Title: CL 74:4

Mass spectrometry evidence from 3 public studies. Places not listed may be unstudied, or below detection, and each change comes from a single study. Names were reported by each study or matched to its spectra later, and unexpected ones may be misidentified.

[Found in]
* BT-549 cells (Homo sapiens)	1 study
* sciatic nerve (Mus musculus)	1 study
* kidney (Mus musculus)	1 study